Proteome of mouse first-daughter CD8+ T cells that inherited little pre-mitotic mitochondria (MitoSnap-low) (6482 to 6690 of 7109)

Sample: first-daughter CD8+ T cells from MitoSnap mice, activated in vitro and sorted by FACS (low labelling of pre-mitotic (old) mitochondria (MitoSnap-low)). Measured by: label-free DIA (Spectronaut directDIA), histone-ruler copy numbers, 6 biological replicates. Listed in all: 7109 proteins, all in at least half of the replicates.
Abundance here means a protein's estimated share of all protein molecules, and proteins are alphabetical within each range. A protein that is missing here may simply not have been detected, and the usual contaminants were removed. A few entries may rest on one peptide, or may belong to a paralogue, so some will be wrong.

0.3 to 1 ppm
{"gene": "Acp2", "protein name": "Lysosomal acid phosphatase"}
{"gene": "Adap2", "protein name": "Arf-GAP with dual PH domain-containing protein 2"}
{"gene": "Ankib1", "protein name": "Ankyrin repeat and IBR domain-containing protein 1"}
{"gene": "Ankrd27", "protein name": "Ankyrin repeat domain-containing protein 27"}
{"gene": "Arsa", "protein name": "Arylsulfatase A"}
{"gene": "Aspm", "protein name": "Abnormal spindle-like microcephaly-associated protein homolog"}
{"gene": "Avil", "protein name": "Advillin"}
{"gene": "B4galt7", "protein name": "Beta-1,4-galactosyltransferase 7"}
{"gene": "Brms1l", "protein name": "Breast cancer metastasis-suppressor 1-like protein"}
{"gene": "Btla", "protein name": "B- and T-lymphocyte attenuator"}
{"gene": "Casp9", "protein name": "Caspase-9"}
{"gene": "Ccndbp1", "protein name": "Cyclin-D1-binding protein 1"}
{"gene": "Cdkn2c", "protein name": "Cyclin-dependent kinase 4 inhibitor C"}
{"gene": "Cers6", "protein name": "Ceramide synthase 6"}
{"gene": "Cfap74", "protein name": "Cilia- and flagella-associated protein 74"}
{"gene": "Chst12", "protein name": "Carbohydrate sulfotransferase 12"}
{"gene": "Cln3", "protein name": "Battenin"}
{"gene": "Cox19", "protein name": "Cytochrome c oxidase assembly protein COX19"}
{"gene": "Crls1", "protein name": "Cardiolipin synthase (CMP-forming)"}
{"gene": "Dennd1b", "protein name": "DENN domain-containing protein 1B"}
{"gene": "Depdc7", "protein name": "DEP domain-containing protein 7"}
{"gene": "Dip2a", "protein name": "Disco-interacting protein 2 homolog A"}
{"gene": "Dock5", "protein name": "Dedicator of cytokinesis protein 5"}
{"gene": "Enpp3", "protein name": "Ectonucleotide pyrophosphatase/phosphodiesterase family member 3"}
{"gene": "Fbxo21", "protein name": "F-box only protein 21"}
{"gene": "Gatc", "protein name": "Glutamyl-tRNA(Gln) amidotransferase subunit C, mitochondrial"}
{"gene": "Glrx2", "protein name": "Glutaredoxin-2, mitochondrial"}
{"gene": "Golga4", "protein name": "Golgin subfamily A member 4"}
{"gene": "Gps2", "protein name": "G protein pathway suppressor 2"}
{"gene": "Ifih1", "protein name": "Interferon-induced helicase C domain-containing protein 1"}
{"gene": "Il24", "protein name": "Interleukin-24"}
{"gene": "Irak2", "protein name": "Interleukin-1 receptor-associated kinase-like 2"}
{"gene": "Itpkc", "protein name": "Inositol-trisphosphate 3-kinase C"}
{"gene": "Kit", "protein name": "Mast/stem cell growth factor receptor Kit"}
{"gene": "Lax1", "protein name": "Lymphocyte transmembrane adapter 1"}
{"gene": "Lgals7", "protein name": "Galectin-7"}
{"gene": "Lin28b", "protein name": "Protein lin-28 homolog B"}
{"gene": "Lrif1", "protein name": "Ligand-dependent nuclear receptor-interacting factor 1"}
{"gene": "Map3k20", "protein name": "Mitogen-activated protein kinase kinase kinase 20"}
{"gene": "Mapk7", "protein name": "Mitogen-activated protein kinase 7"}
{"gene": "Mcur1", "protein name": "Mitochondrial calcium uniporter regulator 1"}
{"gene": "Mfge8", "protein name": "Lactadherin"}
{"gene": "Mrs2", "protein name": "Magnesium transporter MRS2 homolog, mitochondrial"}
{"gene": "Msl3", "protein name": "MSL complex subunit 3"}
{"gene": "Mtfmt", "protein name": "Methionyl-tRNA formyltransferase, mitochondrial"}
{"gene": "Mthfr", "protein name": "Methylenetetrahydrofolate reductase (NADPH)"}
{"gene": "Neil3", "protein name": "Endonuclease 8-like 3"}
{"gene": "Nprl3", "protein name": "GATOR1 complex protein NPRL3"}
{"gene": "Nucb2", "protein name": "Nucleobindin-2"}
{"gene": "Nudt8", "protein name": "Mitochondrial coenzyme A diphosphatase NUDT8"}
{"gene": "P3h1", "protein name": "Prolyl 3-hydroxylase 1"}
{"gene": "Pigq", "protein name": "Phosphatidylinositol N-acetylglucosaminyltransferase subunit Q"}
{"gene": "Pigw", "protein name": "Glucosaminyl-phosphatidylinositol-acyltransferase PIGW"}
{"gene": "Pik3r2", "protein name": "Phosphatidylinositol 3-kinase regulatory subunit beta"}
{"gene": "Pknox1", "protein name": "Homeobox protein PKNOX1"}
{"gene": "Plpp6", "protein name": "Polyisoprenoid diphosphate/phosphate phosphohydrolase PLPP6"}
{"gene": "Pnpla2", "protein name": "Patatin-like phospholipase domain-containing protein 2"}
{"gene": "Pnpla7", "protein name": "Patatin-like phospholipase domain-containing protein 7"}
{"gene": "Ppp1r13b", "protein name": "Apoptosis-stimulating of p53 protein 1"}
{"gene": "Prdm15", "protein name": "PR domain zinc finger protein 15"}
{"gene": "Pten", "protein name": "Phosphatidylinositol 3,4,5-trisphosphate 3-phosphatase and dual-specificity protein phosphatase PTEN"}
{"gene": "Q149G0", "protein name": "UPF0561 protein C2orf68 homolog"}
{"gene": "Q9D2X8", "protein name": "Uncharacterized protein C8orf76 homolog"}
{"gene": "Ranbp3l", "protein name": "Ran-binding protein 3-like"}
{"gene": "Rapgef2", "protein name": "Rap guanine nucleotide exchange factor 2"}
{"gene": "Rnasel", "protein name": "2-5A-dependent ribonuclease"}
{"gene": "Rnf10", "protein name": "E3 ubiquitin-protein ligase RNF10"}
{"gene": "Rtel1", "protein name": "Regulator of telomere elongation helicase 1"}
{"gene": "Sass6", "protein name": "Spindle assembly abnormal protein 6 homolog"}
{"gene": "Setdb2", "protein name": "Histone-lysine N-methyltransferase SETDB2"}
{"gene": "Slc25a35", "protein name": "Solute carrier family 25 member 35"}
{"gene": "Slc35f6", "protein name": "Solute carrier family 35 member F6"}
{"gene": "Slc4a10", "protein name": "Sodium-driven chloride bicarbonate exchanger"}
{"gene": "Snrnp35", "protein name": "U11/U12 small nuclear ribonucleoprotein 35 kDa protein"}
{"gene": "Snx15", "protein name": "Sorting nexin-15"}
{"gene": "Socs7", "protein name": "Suppressor of cytokine signaling 7"}
{"gene": "Sprtn", "protein name": "DNA-dependent metalloprotease SPRTN"}
{"gene": "Stac2", "protein name": "SH3 and cysteine-rich domain-containing protein 2"}
{"gene": "Stard3", "protein name": "StAR-related lipid transfer protein 3"}
{"gene": "Syne1", "protein name": "Nesprin-1"}
{"gene": "Szt2", "protein name": "KICSTOR complex protein SZT2"}
{"gene": "Taf1d", "protein name": "TATA box-binding protein-associated factor RNA polymerase I subunit D"}
{"gene": "Taf3", "protein name": "Transcription initiation factor TFIID subunit 3"}
{"gene": "Tedc1", "protein name": "Tubulin epsilon and delta complex protein 1"}
{"gene": "Tmed8", "protein name": "Protein TMED8"}
{"gene": "Tmem161a", "protein name": "Transmembrane protein 161A"}
{"gene": "Tmem63a", "protein name": "Mechanosensitive cation channel TMEM63A"}
{"gene": "Traf4", "protein name": "TNF receptor-associated factor 4"}
{"gene": "Ttn", "protein name": "Titin"}
{"gene": "Tubb2b", "protein name": "Tubulin beta-2B chain"}
{"gene": "Wwox", "protein name": "WW domain-containing oxidoreductase"}
{"gene": "Yeats2", "protein name": "YEATS domain-containing protein 2"}
{"gene": "Zfyve1", "protein name": "Zinc finger FYVE domain-containing protein 1"}
{"gene": "Zfyve27", "protein name": "Protrudin"}
{"gene": "Znf146", "protein name": "Zinc finger protein OZF"}
{"gene": "Znf319", "protein name": "Zinc finger protein 319"}

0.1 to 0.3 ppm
{"gene": "Abat", "description": "4-aminobutyrate aminotransferase, mitochondrial"}
{"gene": "Abcb10", "description": "ATP-binding cassette sub-family B member 10, mitochondrial"}
{"gene": "Apba3", "description": "Amyloid-beta A4 precursor protein-binding family A member 3"}
{"gene": "Arr3", "description": "Arrestin-C"}
{"gene": "Brf1", "description": "Transcription factor IIIB 90 kDa subunit"}
{"gene": "Cacna2d1", "description": "Voltage-dependent calcium channel subunit alpha-2/delta-1"}
{"gene": "Camlg", "description": "Guided entry of tail-anchored proteins factor CAMLG"}
{"gene": "Ccdc61", "description": "Centrosomal protein CCDC61"}
{"gene": "Cd93", "description": "Complement component C1q receptor"}
{"gene": "Cdt1", "description": "DNA replication factor Cdt1"}
{"gene": "Chsy1", "description": "Chondroitin sulfate synthase 1"}
{"gene": "Ckmt2", "description": "Creatine kinase S-type, mitochondrial"}
{"gene": "Cntrob", "description": "Centrobin"}
{"gene": "Coq8a", "description": "Atypical kinase COQ8A, mitochondrial"}
{"gene": "D17h6s53e", "description": "Uncharacterized protein C6orf47 homolog"}
{"gene": "Dnajc25", "description": "DnaJ homolog subfamily C member 25"}
{"gene": "Dop1b", "description": "Protein DOP1B"}
{"gene": "Dpys", "description": "Dihydropyrimidinase"}
{"gene": "Dusp3", "description": "Dual specificity protein phosphatase 3"}
{"gene": "Edem2", "description": "ER degradation-enhancing alpha-mannosidase-like protein 2"}
{"gene": "Elmod2", "description": "ELMO domain-containing protein 2"}
{"gene": "Fam193b", "description": "Protein FAM193B"}
{"gene": "Fap", "description": "Prolyl endopeptidase FAP"}
{"gene": "Fastkd3", "description": "FAST kinase domain-containing protein 3, mitochondrial"}
{"gene": "Fry", "description": "Protein furry homolog"}
{"gene": "Fut11", "description": "GDP-fucose protein O-fucosyltransferase 4"}
{"gene": "Gdap1", "description": "Ganglioside-induced differentiation-associated protein 1"}
{"gene": "Gpbp1l1", "description": "Vasculin-like protein 1"}
{"gene": "Gtpbp3", "description": "5-taurinomethyluridine-[tRNA] synthase subunit GTPB3, mitochondrial"}
{"gene": "Gtpbp6", "description": "Putative GTP-binding protein 6"}
{"gene": "Heatr5a", "description": "HEAT repeat-containing protein 5A"}
{"gene": "Helq", "description": "Helicase POLQ-like"}
{"gene": "Hif1a", "description": "Hypoxia-inducible factor 1-alpha"}
{"gene": "Idua", "description": "Alpha-L-iduronidase"}
{"gene": "Ifitm1", "description": "Interferon-induced transmembrane protein 1"}
{"gene": "Igf1r", "description": "Insulin-like growth factor 1 receptor"}
{"gene": "Irak1", "description": "Interleukin-1 receptor-associated kinase 1"}
{"gene": "Jmjd7", "description": "Bifunctional peptidase and (3S)-lysyl hydroxylase Jmjd7"}
{"gene": "Kcna1/Kcna3/Kcna2", "description": "Potassium voltage-gated channel subfamily A member 1"}
{"gene": "Kdm6b", "description": "Lysine-specific demethylase 6B"}
{"gene": "Klhl11", "description": "Kelch-like protein 11"}
{"gene": "Kmt2c", "description": "Histone-lysine N-methyltransferase 2C"}
{"gene": "Kmt2e", "description": "Inactive histone-lysine N-methyltransferase 2E"}
{"gene": "Lmbrd1", "description": "Lysosomal cobalamin transport escort protein LMBD1"}
{"gene": "Lrp1", "description": "Prolow-density lipoprotein receptor-related protein 1"}
{"gene": "Lyst", "description": "Lysosomal-trafficking regulator"}
{"gene": "Manbal", "description": "Protein MANBAL"}
{"gene": "Mapk11", "description": "Mitogen-activated protein kinase 11"}
{"gene": "Matk", "description": "Megakaryocyte-associated tyrosine-protein kinase"}
{"gene": "Mettl25", "description": "Probable methyltransferase-like protein 25"}
{"gene": "Mettl4", "description": "N(6)-adenine-specific methyltransferase METTL4"}
{"gene": "Mfsd6", "description": "Major facilitator superfamily domain-containing protein 6"}
{"gene": "Mknk1", "description": "MAP kinase-interacting serine/threonine-protein kinase 1"}
{"gene": "Mlx", "description": "Max-like protein X"}
{"gene": "Myo1e", "description": "Unconventional myosin-Ie"}
{"gene": "N4bp2l1", "description": "NEDD4-binding protein 2-like 1"}
{"gene": "Nhej1", "description": "Non-homologous end-joining factor 1"}
{"gene": "Nin", "description": "Ninein"}
{"gene": "Nlrx1", "description": "NLR family member X1"}
{"gene": "Nupr1", "description": "Nuclear protein 1"}
{"gene": "Nus1", "description": "Dehydrodolichyl diphosphate synthase complex subunit Nus1"}
{"gene": "Pakap", "description": "PALM2-AKAP2 fusion protein"}
{"gene": "Phyh", "description": "Phytanoyl-CoA dioxygenase, peroxisomal"}
{"gene": "Piezo1", "description": "Piezo-type mechanosensitive ion channel component 1"}
{"gene": "Pimreg", "description": "Protein PIMREG"}
{"gene": "Pkdrej", "description": "Polycystin family receptor for egg jelly"}
{"gene": "Pkhd1l1", "description": "Fibrocystin-L"}
{"gene": "Pkp4", "description": "Plakophilin-4"}
{"gene": "Plekhm1", "description": "Pleckstrin homology domain-containing family M member 1"}
{"gene": "Poglut3", "description": "Protein O-glucosyltransferase 3"}
{"gene": "Polg2", "description": "DNA polymerase subunit gamma-2"}
{"gene": "Psen2", "description": "Presenilin-2"}
{"gene": "Ptk7", "description": "Inactive tyrosine-protein kinase 7"}
{"gene": "Rbbp8", "description": "DNA endonuclease RBBP8"}
{"gene": "Rbsn", "description": "Rabenosyn-5"}
{"gene": "Rcor2", "description": "REST corepressor 2"}
{"gene": "Ric1", "description": "Guanine nucleotide exchange factor subunit RIC1"}
{"gene": "Rusf1", "description": "RUS family member 1"}
{"gene": "Sall2", "description": "Sal-like protein 2"}
{"gene": "Shpk", "description": "Sedoheptulokinase"}
{"gene": "Slc25a26", "description": "Mitochondrial S-adenosylmethionine carrier protein"}
{"gene": "Slc25a46", "description": "Mitochondrial outer membrane protein SLC25A46"}
{"gene": "Slc35b3", "description": "Adenosine 3'-phospho 5'-phosphosulfate transporter 2"}
{"gene": "Slc35c2", "description": "Solute carrier family 35 member C2"}
{"gene": "Slc37a1", "description": "Glucose-6-phosphate exchanger SLC37A1"}
{"gene": "Slc4a2", "description": "Anion exchange protein 2"}
{"gene": "Slc6a9", "description": "Sodium- and chloride-dependent glycine transporter 1"}
{"gene": "Slf1", "description": "SMC5-SMC6 complex localization factor protein 1"}
{"gene": "Snapc4", "description": "snRNA-activating protein complex subunit 4"}
{"gene": "Sp4", "description": "Transcription factor Sp4"}
{"gene": "Sqor", "description": "Sulfide:quinone oxidoreductase, mitochondrial"}
{"gene": "Srgap3", "description": "SLIT-ROBO Rho GTPase-activating protein 3"}
{"gene": "St3gal1", "description": "CMP-N-acetylneuraminate-beta-galactosamide-alpha-2,3-sialyltransferase 1"}
{"gene": "Stk16", "description": "Serine/threonine-protein kinase 16"}
{"gene": "Sult2b1", "description": "Sulfotransferase 2B1"}
{"gene": "Tab2", "description": "TGF-beta-activated kinase 1 and MAP3K7-binding protein 2"}
{"gene": "Taok1", "description": "Serine/threonine-protein kinase TAO1"}
{"gene": "Tgfbr2", "description": "TGF-beta receptor type-2"}
{"gene": "Tnfrsf26", "description": "Tumor necrosis factor receptor superfamily member 26"}
{"gene": "Trps1", "description": "Zinc finger transcription factor Trps1"}
{"gene": "Tsc2", "description": "Tuberin"}
{"gene": "Tubgcp5", "description": "Gamma-tubulin complex component 5"}
{"gene": "Ube3b", "description": "Ubiquitin-protein ligase E3B"}
{"gene": "Unc93b1", "description": "Protein unc-93 homolog B1"}
{"gene": "Usp22/Usp27x", "description": "Ubiquitin carboxyl-terminal hydrolase 22"}
{"gene": "Usp33", "description": "Ubiquitin carboxyl-terminal hydrolase 33"}
{"gene": "Utp14b", "description": "U3 small nucleolar RNA-associated protein 14 homolog B"}
{"gene": "Wasf1", "description": "Actin-binding protein WASF1"}
{"gene": "Wdr7", "description": "WD repeat-containing protein 7"}
{"gene": "Zbtb17", "description": "Zinc finger and BTB domain-containing protein 17"}
{"gene": "Zcchc7", "description": "Zinc finger CCHC domain-containing protein 7"}
{"gene": "Zfyve26", "description": "Zinc finger FYVE domain-containing protein 26"}
{"gene": "Zranb3", "description": "DNA annealing helicase and endonuclease ZRANB3"}